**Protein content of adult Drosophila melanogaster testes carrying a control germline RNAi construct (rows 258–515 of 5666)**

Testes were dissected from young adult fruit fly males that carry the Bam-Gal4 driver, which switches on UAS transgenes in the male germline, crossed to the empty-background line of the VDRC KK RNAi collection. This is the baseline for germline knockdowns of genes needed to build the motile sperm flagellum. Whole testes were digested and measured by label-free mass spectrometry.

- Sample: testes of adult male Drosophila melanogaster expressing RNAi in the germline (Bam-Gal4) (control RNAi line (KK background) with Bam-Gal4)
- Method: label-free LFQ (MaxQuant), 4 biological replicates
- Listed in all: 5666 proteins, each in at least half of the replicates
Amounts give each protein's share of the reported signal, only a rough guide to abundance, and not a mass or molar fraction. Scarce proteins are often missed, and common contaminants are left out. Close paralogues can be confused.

Glycogen phosphorylase (Glyp): 0.075%; GH14121p (Dmel\CG8043): 0.075%; AT20732p (Dmel\CG33340): 0.075%; Uncharacterized protein (BcDNA:GH19145): 0.075%; Glycerol-3-phosphate dehydrogenase (CG31169-RB): 0.074%; Combover, isoform A (cmb): 0.074%; SIP2: 0.074%; Histone H2A (His2A): 0.073%; Reticulon-like protein (Rtnl1): 0.073%; Uncharacterized protein, isoform N (BcDNA:RH27395): 0.073%; Proteasome subunit beta type (Prosbeta2): 0.073%; Peptidyl-prolyl cis-trans isomerase Fkbp12 (Fkbp12): 0.072%; LD08455p (Dmel\CG32820): 0.071%; Hypoxia up-regulated protein 1 (Grp170): 0.071%; Peroxiredoxin 2 (Prx2): 0.071%; Dynein light chain 2, cytoplasmic (Cdlc2): 0.07%; GH09281p (gNacalpha): 0.07%; Large ribosomal subunit protein uL1 (RpL10Ab): 0.07%; Dipeptidase B, isoform A (Dip-B): 0.069%; 26-29kD-proteinase (CtsK1): 0.069%; Laminin subunit alpha (LanA): 0.069%; AT06668p (Rpt4R): 0.068%; Glutamate synthase [NADH] (Glts): 0.068%; 26S proteasome non-ATPase regulatory subunit 1 (Rpn2): 0.068%; Eukaryotic translation initiation factor 3 subunit A (eIF3a): 0.068%; Restin homolog (CLIP-190): 0.067%; threonine--tRNA ligase (ThrRS): 0.067%; Dynein axonemal assembly factor 1 homolog (dtr): 0.067%.
AT18965p (bs30h03.y1): 0.067%; Heterogeneous nuclear ribonucleoprotein 87F (Hrb87F): 0.066%; 26S proteasome regulatory subunit 7 (Rpt1): 0.066%; Probable elongation factor 1-delta (eEF1delta): 0.065%; GH09231p (Mst98Ca): 0.065%; Tropomyosin-1, isoforms 9A/A/B (Tm1): 0.065%; Large ribosomal subunit protein uL11 (RpL12): 0.065%; Fatty acid synthase (FASN1): 0.065%; Aldehyde oxidase 1 (AOX1): 0.064%; ATP-citrate synthase (Acly): 0.064%; Alanine--tRNA ligase, cytoplasmic (AlaRS): 0.064%; Zinc finger MYND domain-containing protein 10 homolog (Zmynd10): 0.063%; Clathrin heavy chain (Chc): 0.063%; 40S ribosomal protein S27 (RpS27): 0.063%; Uncharacterized protein, isoform B (Dmel\CG8136): 0.062%; Prohibitin 1 (Phb1): 0.062%; GrpE protein homolog, mitochondrial (Roe1): 0.062%; Aspartate aminotransferase, cytoplasmic (Got1): 0.062%; Elongation factor Tu (EfTuM): 0.062%; GTP:AMP phosphotransferase, mitochondrial (Ak3): 0.062%; Methionine--tRNA ligase, cytoplasmic (MetRS): 0.061%; Succinate dehydrogenase [ubiquinone] flavoprotein subunit, mitochondrial (SdhA): 0.061%; Sterol carrier protein 2 (ScpX): 0.061%; Small ribosomal subunit protein uS8A (RpS15Aa): 0.06%; Viking, isoform A (vkg): 0.06%; Ubiquitin carboxyl-terminal hydrolase (Usp5): 0.06%; Caprin homolog (Capr): 0.06%; Dihydrolipoyl dehydrogenase (Dld): 0.059%.
Small ribosomal subunit protein uS7A (RpS5a): 0.059%; Protein bangles and beads (bnb): 0.059%; Small ubiquitin-related modifier (smt3): 0.059%; Cyclophilin 40, isoform A (Cyp40): 0.059%; FI23714p1 (Nrd1): 0.059%; Proteasome subunit alpha type-7-1 (Prosalpha4): 0.059%; Large ribosomal subunit protein uL29 (RpL35): 0.058%; Superoxide dismutase [Mn], mitochondrial (Sod2): 0.058%; TA01656p1 (BVR): 0.058%; GH08978p (Dmel\CG10126): 0.058%; Probable citrate synthase, mitochondrial (Cs1): 0.058%; Spag1 axonemal dynein assembly factor (Spag1): 0.057%; Thioredoxin domain-containing protein 17 (cl): 0.057%; Malate dehydrogenase (Mdh2c): 0.057%; FI07923p (Karybeta3): 0.057%; Uncharacterized protein (anon-WO0140519.147): 0.056%; Malic enzyme (Men-b): 0.056%; FI05611p (knon): 0.056%; Alcohol dehydrogenase class-3 (Fdh): 0.056%; Failed axon connections (fax): 0.056%; Male fertility factor kl5 (kl-5): 0.056%; Malate dehydrogenase (CG10749-RA): 0.056%; Tripeptidyl-peptidase 2 (TppII): 0.055%; arginine kinase (Argk2): 0.055%; Enoyl-[acyl-carrier-protein] reductase, mitochondrial (Mecr): 0.055%; 205 kDa microtubule-associated protein (Map205): 0.055%; Histone H3 (His3): 0.055%; ATPase family AAA domain-containing protein 3A homolog (bor): 0.055%.
Sex-regulated protein janus-B (Dmel\CG18662): 0.055%; Bifunctional methylenetetrahydrofolate dehydrogenase/cyclohydrolase, mitochondrial (Nmdmc): 0.054%; AT07585p (cg12493): 0.054%; FI21268p1 (anon-WO0140519.53): 0.054%; Protein no-on-transient A (nonA-l): 0.054%; Multifunctional fusion protein (P5CDh1): 0.054%; Achaete scute target 1, isoform B (Past1): 0.054%; FI21236p1 (rump): 0.053%; Spectrin beta chain (beta-Spec): 0.053%; GH20817p (Dmel\CG1648): 0.053%; Acetyltransferase component of pyruvate dehydrogenase complex (Q9VM14): 0.053%; Glutathione peroxidase (PHGPx): 0.052%; Protein disulfide-isomerase A6 homolog (CaBP1): 0.052%; Phosphoglycerate mutase (Pgam1): 0.052%; Peroxiredoxin-5 (Prx5): 0.052%; Novel spermatogenesis regulator, isoform A (nsr): 0.052%; 2-oxoglutarate dehydrogenase, mitochondrial (Ogdh1): 0.052%; Laminin subunit gamma-1 (LanB2): 0.051%; Titin (sls): 0.051%; Vesicle-fusing ATPase 1 (comt): 0.051%; ATP synthase subunit d, mitochondrial (ATPsynD): 0.051%; Neuropeptide-like 2 (Nplp2): 0.051%; Tektin (Tektin-A): 0.051%; Leukotriene A(4) hydrolase (pepCG10602): 0.051%; Bent, isoform F (bt): 0.05%; Glutathione S transferase D9, isoform A (GstD9): 0.05%; Carnosine dipeptidase 2, isoform A (Cndp2): 0.05%; Fructose-bisphosphate aldolase (CG5432-RA): 0.05%.
ADP,ATP carrier protein (sesB): 0.05%; Male fertility factor kl3 (kl-3): 0.05%; AT11025p (fan): 0.05%; Dynein heavy chain, cytoplasmic (Dhc64C): 0.05%; Succinate--CoA ligase [ADP/GDP-forming] subunit alpha, mitochondrial (Scsalpha2): 0.05%; Ribonuclear protein at 97D, isoform D (Rb97D): 0.048%; Cytochrome c-2 (Cyt-c-p): 0.048%; Translationally-controlled tumor protein homolog (Tctp): 0.048%; Elongation factor Ts, mitochondrial (mEFTs): 0.048%; A kinase anchor protein 200, isoform D (Akap200): 0.048%; Ubiquitin carboxyl-terminal hydrolase (Uch-L5): 0.048%; Inositol-1-monophosphatase (Dmel\CG9391): 0.048%; Nucleoplasmin-like protein (Nlp): 0.047%; Small ribosomal subunit protein eS12 (RpS12): 0.047%; 26S proteasome non-ATPase regulatory subunit 4 (Rpn10): 0.047%; Larval serum protein 1 gamma chain (Lsp1gamma): 0.047%; LD28380p (anon-WO0140519.52): 0.047%; UV excision repair protein RAD23 (Dmel\CG10694): 0.047%; BcDNA.GH10614 (Ar3): 0.046%; Large ribosomal subunit protein P2 (RpLP2): 0.046%; Leucine-rich PPR motif-containing protein, mitochondrial (bsf): 0.046%; LD20423p (Dmel\CG9641): 0.046%; 26S proteasome non-ATPase regulatory subunit 7 (Rpn8): 0.046%; Mf4 protein (Mf): 0.046%; 14-3-3 protein zeta (14-3-3zeta): 0.046%; Proteasome subunit beta type-1 (Prosbeta6): 0.046%; Tropomyosin-2 (Tm2): 0.046%; Thioredoxin-T (TrxT): 0.045%.
Probable 26S proteasome non-ATPase regulatory subunit 3 (Rpn3): 0.045%; L-lactate dehydrogenase (Ldh): 0.045%; Ribosomal protein S30, isoform A (RpS30): 0.045%; Large proline-rich protein BAG6 (clone 2.45): 0.045%; Muscle-specific protein 300 kDa, isoform G (Msp300): 0.044%; Rhea, isoform B (rhea): 0.044%; NADH-ubiquinone oxidoreductase 75 kDa subunit, mitochondrial (ND-75): 0.044%; GM09977p (anon-WO0172774.138): 0.044%; Proteasome subunit alpha type-4 (Prosalpha3): 0.044%; Pyruvate dehydrogenase E1 component subunit beta, mitochondrial (Pdhb): 0.044%; FI03495p (Tom70): 0.044%; thioredoxin-dependent peroxiredoxin (Prx1): 0.043%; General odorant-binding protein 99b (Obp99b): 0.043%; Kinesin-like protein (Klp59D): 0.043%; UDP-glycosyltransferase family 305 member A1, isoform A (Ugt305A1): 0.043%; LD37169p (dHspB8): 0.042%; Larval serum protein 2 (Lsp2): 0.042%; MICOS complex subunit Mic60 (Mitofilin): 0.042%; RE01730p (Swim): 0.042%; 2-oxoglutarate dehydrogenase, mitochondrial (Ogdh2): 0.042%; Aldo-keto reductase on Y, isoform D (ARY): 0.042%; Eukaryotic translation initiation factor 3 subunit J (eIF3j): 0.042%; Uncharacterized protein, isoform A (Ar2): 0.042%; 26S proteasome regulatory subunit 8 (Rpt6): 0.042%; Protein clueless (clu): 0.042%; Tryptophan--tRNA ligase, mitochondrial (TrpRS-m): 0.042%; Lon protease homolog, mitochondrial (Lon): 0.041%; Calcyclin-binding protein (Dmel\CG3226): 0.041%.
LP03547p (Srlp): 0.041%; Phosphate carrier protein, mitochondrial (Mpcp2): 0.04%; RNA helicase (DmRH5): 0.04%; MIP05510p (CG12973): 0.04%; NADH dehydrogenase [ubiquinone] 1 alpha subcomplex subunit 9, mitochondrial (ND-39): 0.04%; Dynein axonemal assembly factor 5 (Dnaaf5): 0.04%; Reticulocalbin-3 (scf): 0.04%; Eukaryotic translation initiation factor 3 subunit I (eIF3i): 0.04%; Uncharacterized protein, isoform A (BEST:CK00496): 0.04%; Uncharacterized protein (bs33f06.y1): 0.04%; Eukaryotic translation initiation factor 4H2, isoform A (eIF4H2): 0.04%; GH26094p (anon-WO0140519.68): 0.04%; Ferrochelatase, mitochondrial (FeCh): 0.039%; Calnexin 99A, isoform A (Cnx99A): 0.039%; Phosphoglucomutase 2a (Pgm2a): 0.039%; Peroxisomal multifunctional enzyme type 2 (Mfe2): 0.039%; DnaJ homolog l(2)tid, mitochondrial (l(2)tid): 0.039%; LD40224p (Grx3): 0.039%; Aldose 1-epimerase (BcDNA:GH08902): 0.039%; Troponin T, skeletal muscle (up): 0.039%; Large ribosomal subunit protein eL22 (RpL22-like): 0.038%; Larval serum protein 1 beta chain (Lsp1beta): 0.038%; Methionine aminopeptidase 2 (und): 0.038%; hydroxyacylglutathione hydrolase (tzn): 0.038%; acetyl-CoA C-acyltransferase (Mtpbeta): 0.038%; Epoxide hydrolase (Jheh2): 0.038%; RNA-binding protein 4 (Rbp4): 0.038%; Eb1, isoform A (Eb1): 0.038%.
FI08446p (NEST:bs18d12): 0.038%; Bifunctional glutamate/proline--tRNA ligase (GluProRS): 0.038%; Tubulin beta-3 chain (betaTub60D): 0.037%; Muscle-specific protein 20 (Mp20): 0.037%; Pyruvate carboxylase (PCB): 0.037%; Large ribosomal subunit protein eL29 (RpL29): 0.037%; Serine hydroxymethyltransferase (B7Z0X1): 0.037%; Sodium/potassium-transporting ATPase subunit alpha (Atpalpha): 0.037%; UTP--glucose-1-phosphate uridylyltransferase (Ugp): 0.037%; small monomeric GTPase (Sar1): 0.036%; Eukaryotic translation initiation factor 2 subunit 3 (eIF2gamma): 0.036%; Methionine aminopeptidase 1 (MAP1A): 0.036%; Importin subunit beta (Fs(2)Ket): 0.036%; GH03305p (Phgdh): 0.036%; Casein kinase II subunit alpha (CkIIalpha): 0.036%; valine--tRNA ligase (ValRS-m): 0.036%; Glycine cleavage system H protein, mitochondrial (ppl): 0.036%; Dynein axonemal assembly factor 3 homolog (Dnaaf3): 0.036%; Proteasome subunit beta type-4 (Prosbeta7): 0.036%; GS: 0.035%; Triosephosphate isomerase (Tpi): 0.035%; Calcium-transporting ATPase sarcoplasmic/endoplasmic reticulum type (SERCA): 0.035%; Sex-regulated protein janus-A (janA): 0.035%; LD43819p (Dmel\CG1416): 0.035%; Sex-regulated protein janus-B (janB): 0.035%; Aspartate aminotransferase (Got2): 0.035%; palmitoyl-protein hydrolase (Apt1): 0.035%; Acetyl-CoA carboxylase, isoform A (Acc): 0.035%.
26S proteasome non-ATPase regulatory subunit 11 (Rpn6): 0.035%; Methylthioribose-1-phosphate isomerase (CG11334): 0.035%; GH01837p (FOHSDR): 0.034%; Aconitate hydratase (Irp-1B): 0.034%; ALG-2 interacting protein X (ALiX): 0.034%; ATP synthase subunit gamma, mitochondrial (ATPsyngamma): 0.034%; Eukaryotic translation initiation factor 3 subunit B (eIF3b): 0.034%; Electron transfer flavoprotein subunit beta (Etfb): 0.034%; Uncharacterized protein, isoform H (BcDNA:AT17081): 0.034%; Medium-chain specific acyl-CoA dehydrogenase, mitochondrial (Mcad): 0.034%; V-type proton ATPase subunit G (Vha13): 0.034%; Uncharacterized protein, isoform A (Dmel\CG31075): 0.034%; 26S proteasome non-ATPase regulatory subunit 14 (Rpn11): 0.034%; 26S proteasome non-ATPase regulatory subunit 13 (Rpn9): 0.034%; Dynamin (shi): 0.034%; Thioredoxin-dependent peroxide reductase, mitochondrial (Prx3): 0.034%; ATP-dependent RNA helicase WM6 (Hel25E): 0.034%; Trans-1,2-dihydrobenzene-1,2-diol dehydrogenase (Dmel\CG3609): 0.034%; Eukaryotic translation release factor 3, isoform A (eRF3): 0.034%; Proteasome subunit alpha type-3 (Prosalpha7): 0.033%; CG6332 protein (Theg): 0.033%; AT30011p (Dmel\CG7164): 0.033%; Protein Cep78 homolog (CG7886): 0.033%; GEO09626p1 (ND-MLRQ): 0.033%; Glycine--tRNA ligase (GlyRS): 0.033%; Serine/threonine-protein phosphatase PP2A 65 kDa regulatory subunit (Pp2A-29B): 0.033%; RNA polymerase II-associated protein 3 (spag): 0.033%; Phosphoglycerate kinase (Pgk): 0.033%.
alanine transaminase (Alat): 0.033%; Malate dehydrogenase (Mdh1): 0.033%; NADH dehydrogenase [ubiquinone] 1 beta subcomplex subunit 10 (ND-PDSW): 0.032%; asparaginase (Dmel\CG8526): 0.032%; Histidine triad nucleotide binding protein 1, isoform B (HINT1): 0.032%; UV excision repair protein RAD23 (Rad23): 0.032%.